## XP_020951820.1 – ubiquitin carboxyl-terminal hydrolase 14 isoform X2 in Sus scrofa

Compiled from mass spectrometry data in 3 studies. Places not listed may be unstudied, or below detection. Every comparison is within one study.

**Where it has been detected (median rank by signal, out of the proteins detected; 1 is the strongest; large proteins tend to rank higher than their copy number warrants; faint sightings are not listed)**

* triceps brachii muscle; rank 590 of 950 (1 study)
* skeletal muscle; rank 880 of 2100 (1 study)
* biceps femoris muscle; rank 630 of 910 (1 study)
* skeletal muscle (thigh); rank 920 of 1700 (1 study)
* skeletal muscle (upper arm); rank 910 of 1600 (1 study)
* muscle satellite cells; rank 1300 of 2700 (1 study)
* heart; rank 1100 of 1700 (1 study)